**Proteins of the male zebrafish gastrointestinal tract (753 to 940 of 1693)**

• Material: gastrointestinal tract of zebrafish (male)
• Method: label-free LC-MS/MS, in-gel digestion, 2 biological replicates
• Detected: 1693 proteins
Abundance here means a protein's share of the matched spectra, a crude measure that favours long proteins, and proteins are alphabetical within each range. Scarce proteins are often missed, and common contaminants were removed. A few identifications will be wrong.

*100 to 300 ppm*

| Gene | Name |
| --- | --- |
| aarsd1 | Alanyl-tRNA editing protein Aarsd1 |
| abcc3 | ATP-binding cassette sub-family C member 3 isoform X1 |
| abce1 | ATP-binding cassette sub-family E member 1 isoform X1 |
| abcg2a | Broad substrate specificity ATP-binding cassette transporter ABCG2 isoform X1 |
| acads | Short-chain specific acyl-CoA dehydrogenase, mitochondrial |
| acadvl | Very long-chain specific acyl-CoA dehydrogenase, mitochondrial |
| acox1 | Peroxisomal acyl-coenzyme A oxidase 1 isoform X1 |
| actba | Actin, cytoplasmic 1 |
| adka | Adenosine kinase |
| adprh | ADP-ribosylarginine hydrolase |
| akr1b1.1 | aldose reductase |
| aldh1l1 | 10-formyltetrahydrofolate dehydrogenase |
| alox5a | Arachidonate 5-lipoxygenase a |
| alox5b.2 | Arachidonate 5-lipoxygenase b, tandem duplicate 2 isoform X1 |
| aoc1 | Amine oxidase |
| apoda.2 | Apolipoprotein Da, duplicate 2 isoform X1 |
| arfgef2 | ADP-ribosylation factor guanine nucleotide-exchange factor 2 (brefeldin A-inhibited) |
| asph | Aspartyl/asparaginyl beta-hydroxylase isoform X1 |
| atp2a3 | Calcium-transporting ATPase |
| bgnb | Biglycan |
| bri3bp | Bri3-binding protein |
| btr31 | Bloodthirsty-related gene family, member 31 isoform X1 |
| c6ast4 | Metalloendopeptidase |
| c9 | Complement component C9 |
| cab39l | Calcium-binding protein 39-like |
| cab39l1 | Cab39 protein |
| cd151l | Tetraspanin |
| cdh1 | Cadherin-1 |
| chia.5 | Chitinase, acidic.5 isoform X1 |
| cldn15la | Claudin |
| cluh | Clustered mitochondria protein homolog |
| cmasb | N-acylneuraminate cytidylyltransferase B |
| cpne1 | Copine-3 |
| crata | Carnitine O-acetyltransferase |
| crp3 | C-reactive protein 3 isoform X1 |
| csnk2a1 | Casein kinase II subunit alpha isoform X1 |
| cthl | Cystathionase (Cystathionine gamma-lyase), like isoform X1 |
| ctsba | Cathepsin B |
| cul2 | Cullin-2 |
| cwc22 | Pre-mRNA-splicing factor CWC22 homolog |
| cyc1 | Cytochrome c1, heme protein, mitochondrial |
| cygb1 | Cytoglobin-1 |
| cyp27a3 | Cytochrome P450 |
| cyp2k19 | Cytochrome P450 2K19 isoform X1 |
| cyp8b1.1 | 7-alpha-hydroxycholest-4-en-3-one 12-alpha-hydroxylase |
| decr1 | 2,4-dienoyl-CoA reductase [(3E)-enoyl-CoA-producing], mitochondrial |
| dhrs13a.3 | Dehydrogenase/reductase SDR family member 13a.3 isoform X1 |
| dnase2 | Deoxyribonuclease-2-alpha |
| dnm1l | Dynamin-1-like protein |
| ehd4 | EH domain-containing protein 4 |
| eif3f | Eukaryotic translation initiation factor 3 subunit F |
| eif4g2b | Eukaryotic translation initiation factor 4 gamma 2 |
| enpep | Aminopeptidase |
| eprs1 | Bifunctional glutamate/proline--tRNA ligase |
| erlin1 | Erlin-1 |
| etfb | Electron transfer flavoprotein subunit beta |
| fahd2a | Fumarylacetoacetate hydrolase domain-containing protein 2A isoform X1 |
| fi17d03 | Uncharacterized protein isoform X1 |
| flncb | Filamin-C isoform X1 |
| flot2b | Flotillin |
| frrs1b | Ferric-chelate reductase 1 |
| galcb | Galactocerebrosidase |
| gale | UDP-glucose 4-epimerase |
| gapvd1 | GTPase-activating protein and VPS9 domain-containing protein 1 |
| gba2 | Non-lysosomal glucosylceramidase |
| gc | Vitamin D-binding protein |
| gcshb | Glycine cleavage system H protein |
| gfpt1 | Glutamine--fructose-6-phosphate aminotransferase [isomerizing] 1 isoform X1 |
| gnas | Guanine nucleotide-binding protein G(s) subunit alpha |
| gnpda1 | Glucosamine-6-phosphate isomerase 1 isoform X1 |
| gramd4b | GRAM domain-containing protein 4 isoform X1 |
| grna | Granulin a isoform X1 |
| gstm.3 | glutathione transferase |
| hadh | Hydroxyacyl-coenzyme A dehydrogenase, mitochondrial |
| hadhaa | Trifunctional enzyme subunit alpha, mitochondrial |
| herc56.1 | Probable E3 ubiquitin-protein ligase HERC4 |
| hla-dpa1 | Uncharacterized protein LOC641415 isoform 1 precursor |
| hnrnpa0b | Heterogeneous nuclear ribonucleoprotein A0 |
| hnrnpk | Heterogeneous nuclear ribonucleoprotein K |
| hp1bp3 | Heterochromatin protein 1-binding protein 3 |
| hsd11b1l | Hydroxysteroid 11-beta-dehydrogenase 1-like protein |
| hspa4b | Heat shock 70 kDa protein 4 |
| ifi44a6 | Uncharacterized protein LOC326081 |
| ilf3a | Interleukin enhancer-binding factor 3a |
| iqgap1 | IQGAP1 protein |
| lama2 | Laminin subunit alpha-2 isoform X1 |
| leg1b | Protein leg1b |
| letm1 | Mitochondrial proton/calcium exchanger protein |
| LOC100006950 | Tripartite motif-containing protein 16-like |
| LOC100536192 | Uncharacterized protein isoform X1 |
| LOC141375416 | Microfibril-associated glycoprotein 4-like |
| lrp1ab | Low-density lipoprotein receptor-related protein 1 isoform X1 |
| ltn1 | E3 ubiquitin-protein ligase listerin isoform X1 |
| mhc2daa | Major histocompatibility complex class II DAA |
| mlec | Malectin |
| mmut | Methylmalonyl-CoA mutase, mitochondrial |
| mrpl12 | Large ribosomal subunit protein bL12m |
| mt2 | Metallothionein-2 |
| mxh | Interferon-induced GTP-binding protein Mx isoform X1 |
| mybbp1a | Myb-binding protein 1A-like protein |
| nagpa | N-acetylglucosamine-1-phosphodiester alpha-N-acetylglucosaminidase |
| nampt2 | Nicotinamide phosphoribosyltransferase |
| nansb | N-acetylneuraminate-9-phosphate synthase |
| ndrg1a | Protein NDRG1a isoform X1 |
| ndufb10 | NADH dehydrogenase [ubiquinone] 1 beta subcomplex subunit 10 |
| nedd8 | Ubiquitin-like protein NEDD8 |
| npc1 | NPC intracellular cholesterol transporter 1 isoform X1 |
| npepl1 | Aminopeptidase-like 1 |
| ola1 | Obg-like ATPase 1 |
| pcsk1 | Neuroendocrine convertase 1 |
| pds5b | PDS5 cohesin-associated factor B |
| pfkla | ATP-dependent 6-phosphofructokinase, liver type isoform X1 |
| pfn2a | Profilin |
| pgm3 | Phosphoacetylglucosamine mutase |
| picalmb | Phosphatidylinositol-binding clathrin assembly protein |
| pkp3a | Plakophilin-3a isoform X1 |
| pleca | Plectin |
| polr2a | DNA-directed RNA polymerase subunit |
| polr2b | DNA-directed RNA polymerase subunit beta |
| pon1 | Paraoxonase |
| ponzr1 | Plac8 onzin related protein 1 isoform X1 |
| postna | Periostin |
| ppp1cb | Serine/threonine-protein phosphatase |
| ppp3r1a | Calcineurin subunit B type 1 isoform X1 |
| prdx6 | Peroxiredoxin-6 |
| prkdc | DNA-dependent protein kinase catalytic subunit |
| prkg3 | cGMP-dependent protein kinase 1 isoform X1 |
| psap | Prosaposin |
| psma2b | Proteasome subunit alpha type |
| psmb12 | Proteasome subunit beta |
| psmb9a | Proteasome subunit beta |
| psmd11a | 26S proteasome non-ATPase regulatory subunit 11A |
| pudp | Pseudouridine-5'-phosphatase |
| qars1 | Glutamine--tRNA ligase |
| rap1gds1 | Rap1 GTPase-GDP dissociation stimulator 1 isoform X1 |
| rer1 | Protein RER1 |
| rmdn1 | Regulator of microtubule dynamics protein 1 |
| rnpep | Aminopeptidase B |
| rpl13a | Large ribosomal subunit protein uL13 |
| rpl18a | Large ribosomal subunit protein eL20 |
| rpl9 | Large ribosomal subunit protein uL6 |
| rps6ka3a | Ribosomal protein S6 kinase |
| rps9 | Small ribosomal subunit protein uS4 |
| rtn4a | Reticulon |
| s100u | S100 calcium-binding protein U |
| scarb2c | Lysosome membrane protein 2c |
| scinlb | Macrophage-capping protein |
| sec14l8 | SEC14-like lipid-binding 8 |
| sec31a | Protein transport protein Sec31A |
| serpina1l | Serine (Or cysteine) proteinase inhibitor, clade A (Alpha-1 antiproteinase, antitrypsin), member 1, like precursor |
| si:ch1073-126c3.2 | Si:ch1073-126c3.2 |
| si:ch211-142d6.2 | Cerebellin-4-like |
| si:dkey-28b4.8 | Calcium-transporting ATPase |
| si:dkey-58f10.7 | Uncharacterized protein isoform X1 |
| skic3 | Superkiller complex protein 3 |
| slc25a1b | Tricarboxylate transport protein B, mitochondrial |
| slc28a1 | Sodium/nucleoside cotransporter 1 isoform X1 |
| slc34a2a | Solute carrier family 34 member 2a |
| slc34a2b | Sodium-dependent phosphate transport protein 2B |
| slc7a8a | Large neutral amino acids transporter small subunit 2 |
| snx2 | Sorting nexin-2 |
| snx7 | Sorting nexin 7 |
| srsf5a | Serine/arginine-rich splicing factor 5 |
| stag2b | Cohesin subunit SA |
| stom | Stomatin |
| stxbp3 | Syntaxin-binding protein 3 |
| supt16h | FACT complex subunit |
| tars1 | threonine--tRNA ligase |
| tcirg1b | V-type proton ATPase subunit a |
| tm4sf21a | Si:ch211-137i24.10 |
| tm6sf2a | Uncharacterized protein LOC405880 |
| tmem245 | Transmembrane protein 245 isoform X1 |
| tmem41b | Transmembrane protein 41B |
| tspan6 | Tetraspanin |
| ttc38 | Tetratricopeptide repeat protein 38 |
| uba7 | Ubiquitin-like modifier-activating enzyme 1 |
| uqcrc1 | Mitochondrial-processing peptidase subunit beta |
| uqcrc2b | Cytochrome b-c1 complex subunit 2, mitochondrial |
| urah | 5-hydroxyisourate hydrolase |
| uso1 | General vesicular transport factor p115 |
| usp7 | Ubiquitin carboxyl-terminal hydrolase 7 |
| vps13c | Intermembrane lipid transfer protein VPS13C isoform X1 |
| vti1b | Vesicle transport through interaction with t-SNAREs 1B |
| washc5 | WASH complex subunit 5 |
| wu:fb58f07 | Uncharacterized protein LOC100009654 |
| xab2 | Pre-mRNA-splicing factor SYF1 |
| zgc:64051 | Tetraspanin |
| zgc:77938 | Alcohol dehydrogenase 6 |